## rpsA, Small ribosomal subunit protein bS1 in Helicobacter pylori

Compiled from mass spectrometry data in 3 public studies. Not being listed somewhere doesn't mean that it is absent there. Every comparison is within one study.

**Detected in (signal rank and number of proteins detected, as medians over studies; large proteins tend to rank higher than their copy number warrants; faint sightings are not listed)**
- cultured cells	#90 of 1100 (3 studies, 45 to 1800)

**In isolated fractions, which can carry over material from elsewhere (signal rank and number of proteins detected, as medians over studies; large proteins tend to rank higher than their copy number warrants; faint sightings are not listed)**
- cultured cells, shaving supernatant	#22 of 800 (1 study)

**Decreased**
- trypsin shaving vs no trypsin, 10 min, unfixed cells — shaving supernatant of live Helicobacter pylori strain J99 cells — 1.6x (n=4)